Mus musculus Pus10 – tRNA pseudouridine synthase Pus10

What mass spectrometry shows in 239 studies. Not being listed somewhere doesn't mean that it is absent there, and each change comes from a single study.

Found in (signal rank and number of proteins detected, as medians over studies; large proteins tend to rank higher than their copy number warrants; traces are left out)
* Hoxb8 progenitor cells [rank 750 of 4800 (1 study)]
* N9 microglia [rank 1100 of 6300 (1 study)]
* NSC-34 cells [rank 1200 of 6300 (1 study)]
* embryo head [rank 1400 of 7400 (1 study)]
* Th17 cells [rank 1300 of 6000 (1 study)]
* B16-F10 cells [rank 1400 of 7400 (1 study)]
* ML-1 cells [rank 1400 of 7000 (1 study)]
* MH22a cells [rank 1400 of 6300 (1 study)]
* lymph node T cells [rank 1500 of 7000 (1 study)]
* spermatocytes [rank 1700 of 7000 (1 study)]
* blood progenitor cells [rank 1900 of 8300 (1 study)]
* cortical astrocytes [rank 1800 of 6500 (1 study)]
* somites [rank 2000 of 7500 (1 study)]
* Hepa 1-6 cells [rank 2100 of 7800 (1 study)]
* anterior presomitic mesoderm [rank 2000 of 7500 (1 study)]
* posterior presomitic mesoderm [rank 2000 of 7400 (1 study)]
* round spermatids [rank 1900 of 6100 (2 studies, 1600 to 2300)]
* IMG microglial cells [rank 2200 of 7700 (2 studies, 1600 to 2800)]
* spermatogonia [rank 2100 of 7300 (1 study)]
* preCFU-E bone marrow progenitors [rank 1700 of 4400 (1 study)]
* B16 cells [rank 1900 of 5600 (1 study)]
* splenic red pulp macrophages [rank 2100 of 6400 (1 study)]
* retinal progenitor cells [rank 1800 of 4700 (1 study)]
* bone marrow inflammatory monocytes [rank 2200 of 6700 (1 study)]
* Hoxb8-FL cells [rank 1400 of 2600 (1 study)]
* Ba/F3 cells [rank 2000 of 5300 (2 studies, 1800 to 2200)]
* E0771 cells [rank 2200 of 6000 (1 study)]
* AML cells [rank 2100 of 5600 (1 study)]
* preMegE bone marrow progenitors [rank 1800 of 4200 (1 study)]
* MIN6 cells [rank 2600 of 8300 (1 study)]
* neocortex [rank 2100 of 5100 (1 study)]
* spinal cord stem cell cultures [rank 2100 of 4900 (1 study)]
* neural stem cells [rank 2300 of 6200 (2 studies, 2100 to 2600)]
* spinal cord macrophages [rank 2700 of 8400 (1 study)]
* CD4+ T cells [rank 2600 of 7100 (7 studies, 1700 to 3100)]
* activated CD4+ T cells [rank 2000 of 4400 (1 study)]
* hematopoietic progenitor cells [rank 2500 of 6600 (1 study)]
* activated B cells [rank 2800 of 7800 (2 studies, 2600 to 2900)]
* LLC cells [rank 2400 of 5500 (1 study)]
* hepatoma cells [rank 3000 of 8600 (1 study)]
* muscle satellite cells [rank 1700 of 2700 (1 study)]
* pre-B cells [rank 1800 of 3100 (1 study)]
* podocytes [rank 2900 of 7400 (1 study)]
* activated splenocytes [rank 2400 of 5000 (1 study)]
* CD8+ T cells [rank 2800 of 6700 (11 studies, middle half 2500 to 3000)]
* Hoxb8-derived neutrophils [rank 2100 of 3900 (1 study)]
* Th2 cells [rank 2900 of 7200 (2 studies, 2600 to 3100)]
* LM3 cells [rank 2600 of 5800 (1 study)]
* blastocyst [rank 2400 of 5200 (2 studies, 1100 to 3800)]
* mini-oocytes [rank 2700 of 6000 (1 study)]
* head [rank 2600 of 5800 (1 study)]
* neuroblastoma tumor [rank 3200 of 8200 (2 studies)]
* immortalized bone marrow-derived macrophages [rank 2500 of 5100 (3 studies, 2100 to 3200)]
* bone marrow [rank 3100 of 7600 (2 studies, 2900 to 3200)]
* B cells [rank 2900 of 6800 (2 studies, 1900 to 3900)]
* BV-2 cells [rank 2800 of 6200 (3 studies, 2000 to 3900)]
* T cells [rank 2800 of 6100 (3 studies, 2000 to 4100)]
* small cell lung cancer cells [rank 2700 of 5700 (1 study)]
* spleen B cells [rank 2800 of 5900 (2 studies, 2600 to 2900)]
* embryonic fibroblasts [rank 3000 of 6800 (13 studies, middle half 2000 to 3900)]
* embryonic cerebral cortex [rank 2900 of 6200 (2 studies, 2000 to 3700)]
* cortical GFP-negative cells [rank 2500 of 4700 (1 study)]
* peritoneal mast cells [rank 2500 of 4700 (1 study)]
* BMA3.1A7 cells [rank 2700 of 5500 (1 study)]
* thymus [rank 3300 of 7800 (3 studies, 1600 to 4700)]
* bone marrow pro/pre-B cells [rank 2400 of 4200 (1 study)]
* NIH-3T3 cells [rank 3100 of 6800 (3 studies, 2700 to 3600)]
* pluripotent stem cells [rank 3100 of 7000 (1 study)]
* embryonic stem cells [rank 2700 of 5200 (21 studies, middle half 2400 to 3100)]
* lung fibroblasts [rank 3200 of 7100 (1 study)]
* primary myoblasts [rank 2900 of 6000 (1 study)]
* naive CD4+ T cells [rank 2500 of 4500 (1 study)]
* C2C12 cells [rank 3000 of 6100 (2 studies, 2500 to 3400)]
* Pfa1 cells [rank 2400 of 4100 (1 study)]
* tenocytes [rank 3000 of 6200 (1 study)]
* muscle stem cells [rank 3200 of 6900 (1 study)]
* bEnd.3 cells [rank 2900 of 5600 (1 study)]
* spinal cord neural stem cells [rank 2900 of 5400 (1 study)]
* testis [rank 3200 of 6600 (6 studies, 2000 to 4100)]
* cytotoxic T cells [rank 3300 of 6600 (5 studies, 2800 to 3400)]
* embryo [rank 3000 of 5700 (1 study)]
* peritoneal exudate cells [rank 2800 of 4700 (1 study)]
* colon epithelial cells [rank 3400 of 7300 (2 studies, 2800 to 4100)]
* marginal zone B cells [rank 2800 of 4900 (1 study)]
* splenic marginal zone B cells [rank 2800 of 4900 (1 study)]
* spleen [rank 3500 of 7500 (9 studies, middle half 3200 to 3900)]
* pancreatic islets [rank 3800 of 8500 (2 studies)]
* natural killer cells [rank 2800 of 4600 (2 studies, 2700 to 2800)]
* bone marrow-derived macrophages [rank 3300 of 6300 (5 studies, 1700 to 4300)]
* pancreas [rank 3600 of 7400 (2 studies, 3400 to 3900)]
* ovary [rank 3500 of 6900 (2 studies, 3300 to 3700)]
* gastruloids [rank 3100 of 5000 (1 study)]
* microglia [rank 3500 of 6700 (6 studies, 2500 to 5000)]
* iKras PDAC cells [rank 3100 of 5100 (1 study)]
* CGR8 cells [rank 3400 of 6000 (1 study)]
* kidney medullary cells [rank 2900 of 4200 (1 study)]
* forearm bone [rank 3500 of 6400 (1 study)]
* naive CD8+ T cells [rank 3000 of 4700 (2 studies, 3000 to 3100)]
* paw skin [rank 3700 of 6900 (2 studies, 3300 to 4000)]
* bone marrow monocytes [rank 2900 of 4100 (1 study)]
* pelvis [rank 3500 of 6100 (1 study)]
* mIMCD-3 cells [rank 3200 of 5100 (2 studies, 2700 to 3700)]
* forebrain [rank 3900 of 7600 (1 study)]
* blood myeloid cells [rank 3500 of 6000 (1 study)]
* γδT17 cells [rank 3600 of 6100 (1 study)]
* lung tumor [rank 3400 of 5500 (1 study)]
* lung [rank 4200 of 8400 (3 studies, 2600 to 5200)]
* glomeruli [rank 4600 of 9700 (1 study)]
* immortalized macrophages [rank 3300 of 4900 (1 study)]
* pancreatic cancer organoids [rank 3300 of 5100 (1 study)]
* intestinal organoids [rank 3200 of 4600 (1 study)]
* femur [rank 3700 of 6200 (1 study)]
* preosteoclasts [rank 3600 of 5600 (1 study)]
* liver [rank 4000 of 6500 (19 studies, middle half 3200 to 4300)]
* kidney [rank 4500 of 7900 (5 studies, 2100 to 5300)]
* cancer-associated fibroblasts [rank 3800 of 5500 (1 study)]
* lung adenocarcinoma cells [rank 3800 of 5500 (1 study)]
* cardiac outflow tract [rank 4100 of 6200 (1 study)]
* gonadal white adipocytes [rank 4500 of 7600 (1 study)]
* RAW264.7 cells [rank 4100 of 6200 (1 study)]
* diaphragm [rank 4100 of 6100 (1 study)]
* fibroblasts [rank 4600 of 7900 (1 study)]
* brown adipose tissue [rank 4400 of 7000 (2 studies, 3900 to 4800)]
* large intestine [rank 4500 of 7300 (1 study)]
* MutuDC cells [rank 4200 of 6400 (1 study)]
* gonadal adipose tissue [rank 4300 of 6400 (1 study)]
* mast cells [rank 4400 of 6600 (1 study)]
* epididymal white adipose tissue [rank 4500 of 6700 (2 studies, 4100 to 4800)]
* cultured microglia [rank 4600 of 7000 (1 study)]
* liver sinusoidal endothelial cells [rank 4400 of 6500 (1 study)]
* subcutaneous adipose tissue [rank 5100 of 8700 (1 study)]
* visceral adipose tissue [rank 5200 of 8700 (1 study)]
* stomach [rank 5000 of 7700 (2 studies, 4700 to 5200)]
* colon [rank 5400 of 8800 (3 studies, 5200 to 5800)]
* primary neurons [rank 5700 of 9200 (1 study)]
* brain [rank 7000 of 9900 (1 study)]

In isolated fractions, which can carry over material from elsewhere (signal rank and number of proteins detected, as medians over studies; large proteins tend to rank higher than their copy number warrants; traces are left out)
* mesothelial cells, cytosol [rank 1000 of 4200 (1 study)]
* brain endothelial cells, extracellular vesicles [rank 1300 of 4900 (1 study)]
* bone marrow, cytoplasm [rank 1700 of 7300 (1 study)]

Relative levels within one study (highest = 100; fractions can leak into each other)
* BV-2 cells 100, microglia 82, cultured microglia 25
* liver 100, kidney 79, brain 39
* fractions of neural stem cells: cytosol 100, whole 43, nucleus 10

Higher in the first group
* LPS + IL-4 stimulation vs naive [primary B cells from mouse lymph nodes, activated in culture]: 2.2-fold (n=3)
* activated vs naive [primary B cells from mouse lymph nodes]: 2.9-fold (n=3)
* LPS and IL-4 (24 h) vs naive [CD19+ B cells sorted from lymph nodes of adult C57BL/6 mice]: 1.8-fold (n=3)
* anti-CD40 (40 h) vs naive [B cells purified from lymph nodes of adult C57BL/6 mice]: 1.7-fold (n=3)
* anti-CD40 + IL-4 (40 h) vs naive [B cells purified from lymph nodes of adult C57BL/6 mice]: 1.8-fold (n=3)
* anti-IgM (40 h) vs naive [B cells purified from lymph nodes of adult C57BL/6 mice]: 3.9-fold (n=3)
* anti-IgM + anti-CD40 (40 h) vs naive [B cells purified from lymph nodes of adult C57BL/6 mice]: 3.8-fold (n=3); this study has 2 more such comparisons
* CD3/CD28 stimulation for 48 h vs not stimulated, Foxk1 knockout [CD8+ T cells from wild-type mice]: 1.6-fold (n=4)
* day 3 vs day 0 of reprogramming, CYLD-deficient [mouse embryonic fibroblasts and early iPSC colonies during reprogramming with Yamanaka factors]: 1.6-fold (n=3)
* 120 h vs 0 h [mouse embryonic stem cell-derived gastruloids]: 1.6-fold (n=3)
* IMT vs vehicle, both on a high-fat diet [liver tissue of adult male C57BL/6N mice on a high-fat diet]: 1.5-fold (n=3)
* 32 °C vs 37 °C, both in 350 mOsm/l medium [quiescent primary lung fibroblasts from mice, grown to confluence in culture]: 1.3-fold (n=2)
* Ndufs4 knockout vs non-targeting control [allograft tumors of mouse melanoma cells grown in C57BL/6 mice]: 1.5-fold (n=4)
* Cmtr1 conditional knockout vs control [FACS-sorted naive CD4 T cells from mouse lymph nodes]: 1.4-fold (n=3)
* Mov10l1 conditional knockout vs littermate control [testes of adult mice]: 1.7-fold (n=5)

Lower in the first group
* MYCi361 vs untreated, both activated [primary B cells from mouse lymph nodes]: 1.5-fold (n=3)
* high-fat diet vs normal chow diet [interscapular brown adipose tissue of mice]: 1.3-fold (n=4)
* Ant2 knockout vs wild type [CD8 T cells from spleen of mice]: quantified only in Wild type (n=5)
* CYLD-deficient vs wild-type, day 4 of reprogramming [mouse embryonic fibroblasts and early iPSC colonies during reprogramming with Yamanaka factors]: 1.6-fold (n=3)
* Clpp knockout plus Lonp1 knockdown vs control [immortalized mouse embryonic fibroblasts]: quantified only in control (n=3)
* Lonp1 siRNA knockdown vs non-targeting siRNA, both in Clpp knockout cells [immortalized mouse embryonic fibroblasts]: quantified only in CLPP KO (n=3)
* 72 h of epiblast-like cell induction vs untreated [mouse embryonic stem cells (E14TG2a) differentiated towards epiblast-like cells]: 1.5-fold (n=4)
* 2iL to serum/LIF for 3 days vs 2iL [mouse E14Tg2a embryonic stem cells]: 1.5-fold (n=3)
* epiblast-like cells (48 h differentiation) vs naive embryonic stem cells, both wild type [epiblast-like cells differentiated for 48 h from mouse J1 embryonic stem cells vs naive mouse J1 embryonic stem cells cultured in 2i/LIF]: 1.9-fold (n=3)
* 6-AN/Cys@ZIF-8 (24 h) vs untreated [mouse Hepa1-6 hepatoma cells]: 2.4-fold (n=4)
* day 4 neutrophils vs day 0 progenitors, control cells [neutrophils differentiated from mouse Hoxb8 cells for 4 days vs mouse Hoxb8 cell-derived progenitors, before differentiation]: 3.5-fold (n=3)
* differentiated enterocyte-like state (Wnt inhibition with IWP-2) vs crypt-like state (Wnt stimulation with CHIR99021) [mini-gut organoids grown from mouse Lgr5+ intestinal stem cells in Matrigel]: 2.2-fold (n=3)
* differentiated (Wnt inhibition, IWP-2) vs crypt-like (Wnt stimulation, CHIR99021) [mini-gut organoids grown in Matrigel from mouse Lgr5+ intestinal stem cells]: 2.2-fold (n=3)
* 4 weeks vs 1 week of age [kidney of C57BL/6J mice]: 2-fold (n=10)
* E15.5 vs E14 [neocortex lysate of CD-1 mice]: 1.6-fold (n=3)
* postnatal day 15 vs day 10 [oocytes isolated from mouse ovaries]: 6-fold (n=6)
* retinoic acid (36 h) vs untreated [in vitro cultured undifferentiated spermatogonia from mouse testis]: 1.3-fold (n=3)

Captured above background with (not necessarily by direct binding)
* APEX2-CDK3 proximity labeling vs control AAV [biotin-phenol proximity-labeled streptavidin pull-downs from AAV-infected primary mouse cortical neurons]: quantified only in APEX2-CDK3 (n=3)
* 10 µM sterculic acid vs vehicle, both after 100 ng/mL LPS for 24 h [streptavidin pull-downs of biotin-tetrazine clicked proteins from mouse DC2.4 dendritic cells]: 2.1-fold (n=3)
* 5' cap0 dsRNA vs 5' hydroxyl dsRNA [nucleic acid affinity pull-downs from lysates of mouse RAW 264.7 macrophages]: quantified only in dsRNA-CAP0 (n=4)

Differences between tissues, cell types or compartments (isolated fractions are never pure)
* BFP-positive vs reporter-negative cells [FACS-sorted cells from mouse embryonic stem cell-derived gastruloids]: 1.7-fold lower (n=3)
* kidney vs brain [Mus musculus]: 2-fold higher (n=2)
* liver vs brain [Mus musculus]: 2.6-fold higher (n=2)
* nucleus vs whole cell input [mouse neural stem cells]: 3.9-fold lower (n=4)
* nucleus vs cytosol [mouse neural stem cells]: 9.6-fold lower (n=4)

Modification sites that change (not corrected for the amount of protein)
* S82 phosphorylation (Q9D3U0): TNF vs untreated, both unstimulated [mouse 3T3-L1 adipocytes differentiated in culture]: 1.6-fold lower (n=4)
* S82 phosphorylation (Q9D3U0): EPO vs untreated, wild-type JAK2 [mouse Ba/F3 pro-B cells expressing JAK2]: 3.3-fold lower (n=4)
* S82 phosphorylation (Q9D3U0): ruxolitinib and EPO vs EPO alone, wild-type JAK2 [mouse Ba/F3 pro-B cells expressing JAK2]: 4.6-fold higher (n=4)
* Y483 phosphotyrosine (Q9D3U0): Fgfr2 lacking exon 18 vs full-length Fgfr2 [mouse NMuMG mammary epithelial cells stably expressing the indicated construct]: 1.8-fold lower (n=3)